UDP-glucose:glycoprotein glucosyltransferase (Uggt), Drosophila melanogaster

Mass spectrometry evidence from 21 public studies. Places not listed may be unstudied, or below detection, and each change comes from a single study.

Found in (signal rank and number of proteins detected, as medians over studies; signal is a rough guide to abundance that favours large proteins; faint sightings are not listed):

  S2R+ cells — #120 of 4200 (1 study)
  trachea — #160 of 700 (1 study)
  male accessory gland — #240 of 1500 (1 study)
  midgut — #420 of 1900 (2 studies, 370 to 470)
  S2 cells — #390 of 1400 (1 study)
  S2 cells (Drosophila melanogaster with Cricket paralysis virus) — #400 of 1400 (1 study)
  embryo — #450 of 1600 (1 study)
  prepupa — #960 of 6900 (1 study)
  testis — #880 of 5700 (1 study)
  flight muscle — #620 of 2200 (1 study)
  head — #1000 of 4600 (4 studies, 320 to 1400)
  larva — #1300 of 5100 (2 studies, 1100 to 1400)
  whole body — #1300 of 4900 (2 studies, 970 to 1600)

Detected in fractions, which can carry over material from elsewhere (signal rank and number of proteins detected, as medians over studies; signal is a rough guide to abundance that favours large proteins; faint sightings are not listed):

  S2 cells, lipid droplets — #490 of 4100 (1 study)
  L2-4 cells, membranes — #560 of 3900 (1 study)
  L2-4 cells, soluble nuclear extract — #720 of 3800 (1 study)
  L2-4 cells, chromatin — #870 of 3400 (1 study)

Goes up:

  dissected guts of adult female Drosophila melanogaster; P. entomophila infection (16 h) vs uninfected: 1.6-fold (n=5)
  heads of adult Drosophila melanogaster; lgl mutant vs wild type, at 18 h: 3.2-fold (n=3)

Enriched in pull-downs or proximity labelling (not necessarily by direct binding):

  NeutrAvidin pull-downs of biotinylated proteins from fat body of Drosophila melanogaster larvae 6 h after wing imaginal disc ablation; Golgi Mgat2-TurboID vs cytosolic V5-TurboID labeling: 180-fold (n=3)
  NeutrAvidin pull-downs of biotinylated proteins from fat body of Drosophila melanogaster larvae 6 h after wing imaginal disc ablation; ER BirA*G3-ER vs cytosolic V5-TurboID labeling: 77-fold (n=3)
  NeutrAvidin pull-downs of biotinylated proteins from fat body of Drosophila melanogaster larvae 6 h after wing imaginal disc ablation; Golgi Mgat2-TurboID vs lacZ without TurboID: 130-fold (n=3)
  NeutrAvidin pull-downs of biotinylated proteins from fat body of Drosophila melanogaster larvae 0 h after wing imaginal disc ablation; Golgi Mgat2-TurboID vs cytosolic V5-TurboID labeling: 590-fold (n=3); this study has 4 more such comparisons
  streptavidin pull-downs of biotinylated proteins from Drosophila S2 cells; dSTING-MiniTurbo pull-down vs EGFP control: 3.4-fold (n=6)